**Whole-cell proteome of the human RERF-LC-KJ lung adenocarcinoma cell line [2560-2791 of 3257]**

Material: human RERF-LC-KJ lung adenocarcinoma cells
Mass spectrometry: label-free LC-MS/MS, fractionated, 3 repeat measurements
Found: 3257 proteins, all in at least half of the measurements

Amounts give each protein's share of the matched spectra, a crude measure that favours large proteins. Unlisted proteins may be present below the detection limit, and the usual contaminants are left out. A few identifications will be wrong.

| rank | gene | accession | protein name | abundance (ppm) |
| --- | --- | --- | --- | --- |
| 2560 | TIMP2 | P16035 | Metalloproteinase inhibitor 2 | 42 |
| 2561 | IDH3G | P51553 | Isocitrate dehydrogenase [NAD] subunit gamma, mitochondrial | 42 |
| 2562 | FIP1L1 | Q6UN15 | Pre-mRNA 3'-end-processing factor FIP1 | 42 |
| 2563 | SIRT5 | Q9NXA8 | NAD-dependent protein deacylase sirtuin-5, mitochondrial | 42 |
| 2564 | NPM3 | O75607 | Nucleoplasmin-3 | 42 |
| 2565 | DCUN1D5 | Q9BTE7 | DCN1-like protein 5 | 42 |
| 2566 | EMC3 | Q9P0I2 | ER membrane protein complex subunit 3 | 42 |
| 2567 | DTD1 | Q8TEA8 | D-aminoacyl-tRNA deacylase 1 | 42 |
| 2568 | DLGAP4 | Q9Y2H0 | Disks large-associated protein 4 | 42 |
| 2569 | TCIRG1 | Q13488 | V-type proton ATPase 116 kDa subunit a 3 | 42 |
| 2570 | NAXD | Q8IW45 | ATP-dependent (S)-NAD(P)H-hydrate dehydratase | 42 |
| 2571 | ATP6V1F | Q16864 | V-type proton ATPase subunit F | 42 |
| 2572 | GPX4 | P36969 | Phospholipid hydroperoxide glutathione peroxidase GPX4 | 42 |
| 2573 | LYRM4 | Q9HD34 | LYR motif-containing protein 4 | 42 |
| 2574 | C11orf52 | Q96A22 | Uncharacterized protein C11orf52 | 42 |
| 2575 | PCDH7 | O60245 | Protocadherin-7 | 42 |
| 2576 | SCO1 | O75880 | Protein SCO1 homolog, mitochondrial | 42 |
| 2577 | UBQLN2 | Q9UHD9 | Ubiquilin-2 | 42 |
| 2578 | POLR2D | O15514 | DNA-directed RNA polymerase II subunit RPB4 | 42 |
| 2579 | MRPL27 | Q9P0M9 | Large ribosomal subunit protein bL27m | 42 |
| 2580 | MEA1 | Q16626 | Male-enhanced antigen 1 | 42 |
| 2581 | C12orf57 | Q99622 | Protein C10 | 42 |
| 2582 | KPNA4 | O00629 | Importin subunit alpha-3 | 42 |
| 2583 | CASP6 | P55212 | Caspase-6 | 42 |
| 2584 | LSM1 | O15116 | U6 snRNA-associated Sm-like protein LSm1 | 42 |
| 2585 | DHRS11 | Q6UWP2 | Dehydrogenase/reductase SDR family member 11 | 42 |
| 2586 | AHCYL2 | Q96HN2 | Adenosylhomocysteinase 3 | 42 |
| 2587 | ACYP1 | P07311 | Acylphosphatase-1 | 42 |
| 2588 | PPP3R1 | P63098 | Calcineurin subunit B type 1 | 42 |
| 2589 | ZCCHC8 | Q6NZY4 | Zinc finger CCHC domain-containing protein 8 | 42 |
| 2590 | SMTN | P53814 | Smoothelin | 42 |
| 2591 | TCAF1 | Q9Y4C2 | TRPM8 channel-associated factor 1 | 42 |
| 2592 | MYPN | Q86TC9 | Myopalladin | 42 |
| 2593 | TOP2B | Q02880 | DNA topoisomerase 2-beta | 41 |
| 2594 | VAMP7 | P51809 | Vesicle-associated membrane protein 7 | 40 |
| 2595 | KIAA1671 | Q9BY89 | Uncharacterized protein KIAA1671 | 40 |
| 2596 | TIMM23/TIMM23B | O14925 | Mitochondrial import inner membrane translocase subunit Tim23 | 40 |
| 2597 | RNF114 | Q9Y508 | E3 ubiquitin-protein ligase RNF114 | 40 |
| 2598 | MRPL17 | Q9NRX2 | Large ribosomal subunit protein bL17m | 40 |
| 2599 | SCAF11 | Q99590 | Protein SCAF11 | 40 |
| 2600 | OMA1 | Q96E52 | Metalloendopeptidase OMA1, mitochondrial | 40 |
| 2601 | HMGN3 | Q15651 | High mobility group nucleosome-binding domain-containing protein 3 | 40 |
| 2602 | PDZD11 | Q5EBL8 | PDZ domain-containing protein 11 | 40 |
| 2603 | AIF1L | Q9BQI0 | Allograft inflammatory factor 1-like | 40 |
| 2604 | CHMP3 | Q9Y3E7 | Charged multivesicular body protein 3 | 40 |
| 2605 | PRMT3 | O60678 | Protein arginine N-methyltransferase 3 | 40 |
| 2606 | CYSRT1 | A8MQ03 | Cysteine-rich tail protein 1 | 40 |
| 2607 | TMEM230 | Q96A57 | Transmembrane protein 230 | 40 |
| 2608 | EXOSC8 | Q96B26 | Exosome complex component RRP43 | 40 |
| 2609 | TIA1 | P31483 | Cytotoxic granule associated RNA binding protein TIA1 | 40 |
| 2610 | POLR2C | P19387 | DNA-directed RNA polymerase II subunit RPB3 | 40 |
| 2611 | MIDEAS | Q6PJG2 | Mitotic deacetylase-associated SANT domain protein | 40 |
| 2612 | RPP40 | O75818 | Ribonuclease P protein subunit p40 | 40 |
| 2613 | WDR5 | P61964 | WD repeat-containing protein 5 | 40 |
| 2614 | HLA-C | P10321 | HLA class I histocompatibility antigen, C alpha chain | 39 |
| 2615 | P3H1 | Q32P28 | Prolyl 3-hydroxylase 1 | 39 |
| 2616 | GOLIM4 | O00461 | Golgi integral membrane protein 4 | 39 |
| 2617 | BIRC6 | Q9NR09 | Dual E2 ubiquitin-conjugating enzyme/E3 ubiquitin-protein ligase BIRC6 | 39 |
| 2618 | ISG20L2 | Q9H9L3 | Interferon-stimulated 20 kDa exonuclease-like 2 | 39 |
| 2619 | RTF1 | Q92541 | RNA polymerase-associated protein RTF1 homolog | 39 |
| 2620 | TRIM33 | Q9UPN9 | E3 ubiquitin-protein ligase TRIM33 | 39 |
| 2621 | PIN1 | Q13526 | Peptidyl-prolyl cis-trans isomerase NIMA-interacting 1 | 39 |
| 2622 | RRP1B | Q14684 | Ribosomal RNA processing protein 1 homolog B | 39 |
| 2623 | MRPL47 | Q9HD33 | Large ribosomal subunit protein uL29m | 39 |
| 2624 | ALDH4A1 | P30038 | Delta-1-pyrroline-5-carboxylate dehydrogenase, mitochondrial | 39 |
| 2625 | SACM1L | Q9NTJ5 | Phosphatidylinositol-3-phosphatase SAC1 | 39 |
| 2626 | PCID2 | Q5JVF3 | PCI domain-containing protein 2 | 39 |
| 2627 | MRPL2 | Q5T653 | Large ribosomal subunit protein uL2m | 39 |
| 2628 | AAMP | Q13685 | Angio-associated migratory cell protein | 39 |
| 2629 | LSM14A | Q8ND56 | Protein LSM14 homolog A | 39 |
| 2630 | SRGAP1 | Q7Z6B7 | SLIT-ROBO Rho GTPase-activating protein 1 | 39 |
| 2631 | HSPA14 | Q0VDF9 | Heat shock 70 kDa protein 14 | 39 |
| 2632 | P4HA1 | P13674 | Prolyl 4-hydroxylase subunit alpha-1 | 39 |
| 2633 | FAM91A1 | Q658Y4 | Protein FAM91A1 | 39 |
| 2634 | HAT1 | O14929 | Histone acetyltransferase type B catalytic subunit | 39 |
| 2635 | S100A9 | P06702 | Protein S100-A9 | 39 |
| 2636 | CSTF3 | Q12996 | Cleavage stimulation factor subunit 3 | 39 |
| 2637 | HEATR5B | Q9P2D3 | HEAT repeat-containing protein 5B | 39 |
| 2638 | KRAS | P01116 | GTPase KRas | 39 |
| 2639 | ISYNA1 | Q9NPH2 | Inositol-3-phosphate synthase 1 | 39 |
| 2640 | AVL9 | Q8NBF6 | Late secretory pathway protein AVL9 homolog | 39 |
| 2641 | TCF25 | Q9BQ70 | Ribosome quality control complex subunit TCF25 | 39 |
| 2642 | FUNDC2 | Q9BWH2 | FUN14 domain-containing protein 2 | 39 |
| 2643 | MRPS16 | Q9Y3D3 | Small ribosomal subunit protein bS16m | 39 |
| 2644 | RPL35 | P42766 | Large ribosomal subunit protein uL29 | 39 |
| 2645 | ARMC1 | Q9NVT9 | Armadillo repeat-containing protein 1 | 39 |
| 2646 | CTNNBL1 | Q8WYA6 | Beta-catenin-like protein 1 | 39 |
| 2647 | WDR26 | Q9H7D7 | WD repeat-containing protein 26 | 39 |
| 2648 | OGFR | Q9NZT2 | Opioid growth factor receptor | 39 |
| 2649 | ZC3H4 | Q9UPT8 | Zinc finger CCCH domain-containing protein 4 | 38 |
| 2650 | TNS3 | Q68CZ2 | Tensin-3 | 38 |
| 2651 | GATAD2A | Q86YP4 | Transcriptional repressor p66-alpha | 38 |
| 2652 | INPPL1 | O15357 | Phosphatidylinositol 3,4,5-trisphosphate 5-phosphatase 2 | 38 |
| 2653 | UPP1 | Q16831 | Uridine phosphorylase 1 | 38 |
| 2654 | MAGED1 | Q9Y5V3 | Melanoma-associated antigen D1 | 38 |
| 2655 | KIF21A | Q7Z4S6 | Kinesin-like protein KIF21A | 38 |
| 2656 | CTH | P32929 | Cystathionine gamma-lyase | 38 |
| 2657 | MAIP1 | Q8WWC4 | m-AAA protease-interacting protein 1, mitochondrial | 38 |
| 2658 | EIF1AD | Q8N9N8 | Probable RNA-binding protein EIF1AD | 37 |
| 2659 | VRK1 | Q99986 | Serine/threonine-protein kinase VRK1 | 37 |
| 2660 | CPT2 | P23786 | Carnitine O-palmitoyltransferase 2, mitochondrial | 37 |
| 2661 | MRPL21 | Q7Z2W9 | Large ribosomal subunit protein bL21m | 37 |
| 2662 | WASHC3 | Q9Y3C0 | WASH complex subunit 3 | 37 |
| 2663 | PON3 | Q15166 | Serum paraoxonase/lactonase 3 | 37 |
| 2664 | GPX8 | Q8TED1 | Probable glutathione peroxidase 8 | 37 |
| 2665 | NAGA | P17050 | Alpha-N-acetylgalactosaminidase | 37 |
| 2666 | HGH1 | Q9BTY7 | Protein HGH1 homolog | 37 |
| 2667 | POFUT1 | Q9H488 | GDP-fucose protein O-fucosyltransferase 1 | 37 |
| 2668 | ABHD12 | Q8N2K0 | Lysophosphatidylserine lipase ABHD12 | 37 |
| 2669 | CSK | P41240 | Tyrosine-protein kinase CSK | 37 |
| 2670 | FLAD1 | Q8NFF5 | FAD synthase | 37 |
| 2671 | SLC25A24 | Q6NUK1 | Mitochondrial adenyl nucleotide antiporter SLC25A24 | 37 |
| 2672 | SRR | Q9GZT4 | Serine racemase | 37 |
| 2673 | NOL3 | O60936 | Nucleolar protein 3 | 36 |
| 2674 | LAMC1 | P11047 | Laminin subunit gamma-1 | 36 |
| 2675 | THOC6 | Q86W42 | THO complex subunit 6 | 36 |
| 2676 | METTL1 | Q9UBP6 | tRNA (guanine-N(7)-)-methyltransferase | 36 |
| 2677 | RSL24D1 | Q9UHA3 | Probable ribosome biogenesis protein RLP24 | 36 |
| 2678 | KIF4A | O95239 | Chromosome-associated kinesin KIF4A | 36 |
| 2679 | HDHD3 | Q9BSH5 | Haloacid dehalogenase-like hydrolase domain-containing protein 3 | 36 |
| 2680 | NTMT1 | Q9BV86 | N-terminal Xaa-Pro-Lys N-methyltransferase 1 | 36 |
| 2681 | TEX264 | Q9Y6I9 | Testis-expressed protein 264 | 36 |
| 2682 | RWDD4 | Q6NW29 | RWD domain-containing protein 4 | 36 |
| 2683 | MPLKIP | Q8TAP9 | M-phase-specific PLK1-interacting protein | 36 |
| 2684 | GNG5 | P63218 | Guanine nucleotide-binding protein G(I)/G(S)/G(O) subunit gamma-5 | 36 |
| 2685 | FDX1 | P10109 | Adrenodoxin, mitochondrial | 36 |
| 2686 | RHOD | O00212 | Rho-related GTP-binding protein RhoD | 36 |
| 2687 | MRPL3 | P09001 | Large ribosomal subunit protein uL3m | 36 |
| 2688 | NIP7 | Q9Y221 | 60S ribosome subunit biogenesis protein NIP7 homolog | 36 |
| 2689 | RPS29 | P62273 | Small ribosomal subunit protein uS14 | 36 |
| 2690 | CST3 | P01034 | Cystatin-C | 36 |
| 2691 | POP7 | O75817 | Ribonuclease P protein subunit p20 | 36 |
| 2692 | GAMT | Q14353 | Guanidinoacetate N-methyltransferase | 36 |
| 2693 | EI24 | O14681 | Etoposide-induced protein 2.4 homolog | 36 |
| 2694 | ARL2BP | Q9Y2Y0 | ADP-ribosylation factor-like protein 2-binding protein | 36 |
| 2695 | RAB33B | Q9H082 | Ras-related protein Rab-33B | 36 |
| 2696 | KLC4 | Q9NSK0 | Kinesin light chain 4 | 36 |
| 2697 | ATG101 | Q9BSB4 | Autophagy-related protein 101 | 36 |
| 2698 | NKIRAS2 | Q9NYR9 | NF-kappa-B inhibitor-interacting Ras-like protein 2 | 36 |
| 2699 | UBE2S | Q16763 | Ubiquitin-conjugating enzyme E2 S | 36 |
| 2700 | AKAP8 | O43823 | A-kinase anchor protein 8 | 36 |
| 2701 | TCERG1 | O14776 | Transcription elongation regulator 1 | 36 |
| 2702 | RAD21 | O60216 | Double-strand-break repair protein rad21 homolog | 36 |
| 2703 | RNF20 | Q5VTR2 | E3 ubiquitin-protein ligase BRE1A | 36 |
| 2704 | TTC33 | Q6PID6 | Tetratricopeptide repeat protein 33 | 36 |
| 2705 | GLRX5 | Q86SX6 | Glutaredoxin-related protein 5, mitochondrial | 36 |
| 2706 | DDX23 | Q9BUQ8 | Probable ATP-dependent RNA helicase DDX23 | 36 |
| 2707 | P3H3 | Q8IVL6 | Prolyl 3-hydroxylase 3 | 36 |
| 2708 | BCAM | P50895 | Basal cell adhesion molecule | 36 |
| 2709 | XRCC1 | P18887 | DNA repair protein XRCC1 | 36 |
| 2710 | HIF1AN | Q9NWT6 | Hypoxia-inducible factor 1-alpha inhibitor | 36 |
| 2711 | RIDA | P52758 | 2-iminobutanoate/2-iminopropanoate deaminase | 36 |
| 2712 | GABARAPL2 | P60520 | Gamma-aminobutyric acid receptor-associated protein-like 2 | 36 |
| 2713 | WDR44 | Q5JSH3 | WD repeat-containing protein 44 | 36 |
| 2714 | NEMF | O60524 | Ribosome quality control complex subunit NEMF | 36 |
| 2715 | ADD1 | P35611 | Alpha-adducin | 36 |
| 2716 | SLC39A7 | Q92504 | Zinc transporter SLC39A7 | 36 |
| 2717 | AATF | Q9NY61 | Protein AATF | 36 |
| 2718 | RHOT2 | Q8IXI1 | Mitochondrial Rho GTPase 2 | 36 |
| 2719 | MRPS14 | O60783 | Small ribosomal subunit protein uS14m | 36 |
| 2720 | TNFAIP8 | O95379 | Tumor necrosis factor alpha-induced protein 8 | 36 |
| 2721 | ARPIN | Q7Z6K5 | Arpin | 36 |
| 2722 | GFM2 | Q969S9 | Ribosome-releasing factor 2, mitochondrial | 36 |
| 2723 | SLC4A2 | P04920 | Anion exchange protein 2 | 36 |
| 2724 | FNBP1 | Q96RU3 | Formin-binding protein 1 | 36 |
| 2725 | SUZ12 | Q15022 | Polycomb protein SUZ12 | 36 |
| 2726 | KIF11 | P52732 | Kinesin-like protein KIF11 | 36 |
| 2727 | ZC3H18 | Q86VM9 | Zinc finger CCCH domain-containing protein 18 | 36 |
| 2728 | EIF2D | P41214 | Eukaryotic translation initiation factor 2D | 36 |
| 2729 | DNAJC11 | Q9NVH1 | DnaJ homolog subfamily C member 11 | 36 |
| 2730 | FN3KRP | Q9HA64 | Ketosamine-3-kinase | 34 |
| 2731 | EIF4G3 | O43432 | Eukaryotic translation initiation factor 4 gamma 3 | 34 |
| 2732 | THYN1 | Q9P016 | Thymocyte nuclear protein 1 | 34 |
| 2733 | TRMT61A | Q96FX7 | tRNA (adenine(58)-N(1))-methyltransferase catalytic subunit TRMT61A | 34 |
| 2734 | SSU72 | Q9NP77 | RNA polymerase II subunit A C-terminal domain phosphatase SSU72 | 34 |
| 2735 | ARFGEF1 | Q9Y6D6 | Brefeldin A-inhibited guanine nucleotide-exchange protein 1 | 34 |
| 2736 | NUP43 | Q8NFH3 | Nucleoporin Nup43 | 34 |
| 2737 | CBR4 | Q8N4T8 | 3-oxoacyl-[acyl-carrier-protein] reductase | 34 |
| 2738 | HSPA4L | O95757 | Heat shock 70 kDa protein 4L | 34 |
| 2739 | IFI35 | P80217 | Interferon-induced 35 kDa protein | 34 |
| 2740 | GSTZ1 | O43708 | Maleylacetoacetate isomerase | 34 |
| 2741 | FAHD2A | Q96GK7 | Oxaloacetate tautomerase FAHD2A, mitochondrial | 34 |
| 2742 | CCS | O14618 | Copper chaperone for superoxide dismutase | 34 |
| 2743 | CUX1 | P39880 | Homeobox protein cut-like 1 | 34 |
| 2744 | RAB11A | P62491 | Ras-related protein Rab-11A | 34 |
| 2745 | SPRYD7 | Q5W111 | SPRY domain-containing protein 7 | 34 |
| 2746 | SEC63 | Q9UGP8 | Translocation protein SEC63 homolog | 34 |
| 2747 | LGALSL | Q3ZCW2 | Galectin-related protein | 34 |
| 2748 | STX6 | O43752 | Syntaxin-6 | 33 |
| 2749 | CEACAM6 | P40199 | Cell adhesion molecule CEACAM6 | 33 |
| 2750 | GBP2 | P32456 | Guanylate-binding protein 2 | 33 |
| 2751 | RMI2 | Q96E14 | RecQ-mediated genome instability protein 2 | 33 |
| 2752 | AUH | Q13825 | Methylglutaconyl-CoA hydratase, mitochondrial | 33 |
| 2753 | TRIM26 | Q12899 | Tripartite motif-containing protein 26 | 33 |
| 2754 | NUDT4 | Q9NZJ9 | Diphosphoinositol polyphosphate phosphohydrolase 2 | 33 |
| 2755 | TRUB1 | Q8WWH5 | Pseudouridylate synthase TRUB1 | 33 |
| 2756 | RBBP7 | Q16576 | Histone-binding protein RBBP7 | 33 |
| 2757 | CRELD2 | Q6UXH1 | Protein disulfide isomerase CRELD2 | 33 |
| 2758 | NUP85 | Q9BW27 | Nuclear pore complex protein Nup85 | 33 |
| 2759 | PTS | Q03393 | 6-pyruvoyl tetrahydrobiopterin synthase | 33 |
| 2760 | EPS8 | Q12929 | Epidermal growth factor receptor kinase substrate 8 | 33 |
| 2761 | CLNS1A | P54105 | Methylosome subunit pICln | 33 |
| 2762 | CYB5A | P00167 | Cytochrome b5 | 33 |
| 2763 | L1RE1 | Q9UN81 | LINE-1 retrotransposable element ORF1 protein | 33 |
| 2764 | GATAD2B | Q8WXI9 | Transcriptional repressor p66-beta | 33 |
| 2765 | NUDT19 | A8MXV4 | Acyl-coenzyme A diphosphatase NUDT19 | 33 |
| 2766 | GALNS | P34059 | N-acetylgalactosamine-6-sulfatase | 33 |
| 2767 | SMNDC1 | O75940 | Survival of motor neuron-related-splicing factor 30 | 33 |
| 2768 | RABIF | P47224 | Guanine nucleotide exchange factor MSS4 | 33 |
| 2769 | OSBPL9 | Q96SU4 | Oxysterol-binding protein-related protein 9 | 33 |
| 2770 | ZFPL1 | O95159 | Zinc finger protein-like 1 | 33 |
| 2771 | TMEM192 | Q8IY95 | Transmembrane protein 192 | 33 |
| 2772 | BLOC1S3 | Q6QNY0 | Biogenesis of lysosome-related organelles complex 1 subunit 3 | 33 |
| 2773 | IGSF8 | Q969P0 | Immunoglobulin superfamily member 8 | 33 |
| 2774 | TIMM8A | O60220 | Mitochondrial import inner membrane translocase subunit Tim8 A | 33 |
| 2775 | COPS7B | Q9H9Q2 | COP9 signalosome complex subunit 7b | 33 |
| 2776 | H2AC7 | P20671 | Histone H2A type 1-D | 33 |
| 2777 | ITGA1 | P56199 | Integrin alpha-1 | 33 |
| 2778 | EPS15L1 | Q9UBC2 | Epidermal growth factor receptor substrate 15-like 1 | 33 |
| 2779 | ATPAF1 | Q5TC12 | ATP synthase mitochondrial F1 complex assembly factor 1 | 33 |
| 2780 | THOC3 | Q96J01 | THO complex subunit 3 | 33 |
| 2781 | DENND10 | Q8TCE6 | DENN domain-containing protein 10 | 33 |
| 2782 | CCDC127 | Q96BQ5 | Coiled-coil domain-containing protein 127 | 33 |
| 2783 | ATL2 | Q8NHH9 | Atlastin-2 | 33 |
| 2784 | PDE12 | Q6L8Q7 | 2',5'-phosphodiesterase 12 | 33 |
| 2785 | DDX47 | Q9H0S4 | Probable ATP-dependent RNA helicase DDX47 | 33 |
| 2786 | CYP51A1 | Q16850 | Lanosterol 14-alpha demethylase | 33 |
| 2787 | NDUFA2 | O43678 | NADH dehydrogenase [ubiquinone] 1 alpha subcomplex subunit 2 | 33 |
| 2788 | RBM26 | Q5T8P6 | RNA-binding protein 26 | 33 |
| 2789 | PDHX | O00330 | Pyruvate dehydrogenase protein X component, mitochondrial | 33 |
| 2790 | UTP14A | Q9BVJ6 | U3 small nucleolar RNA-associated protein 14 homolog A | 33 |
| 2791 | USP17L1 | Q7RTZ2 | Ubiquitin carboxyl-terminal hydrolase 17-like protein 1 | 33 |